== Escherichia coli yjhP (Uncharacterized protein YjhP) [P39367] ==

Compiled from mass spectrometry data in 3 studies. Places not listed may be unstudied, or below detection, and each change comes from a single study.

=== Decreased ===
periplasmic hGH production (Hbp signal peptide) vs empty vector, in Escherichia coli W3110 Δrha cells carrying a rhamnose-inducible expression vector, grown in LB: quantified only in empty vector (n=3)
nitroxoline-resistant mutant M1 vs wild type, in Escherichia coli ATCC 25922 grown to early stationary phase in Mueller-Hinton broth: 1.7-fold (n=4)
nitroxoline-resistant mutant M10 vs wild type, in Escherichia coli ATCC 25922 grown to early stationary phase in Mueller-Hinton broth: 2.4-fold (n=4)
corramycin (0.125x MIC) vs DMSO, in Escherichia coli ATCC 25922 cells grown in LB to early stationary phase: 1.7-fold (n=4)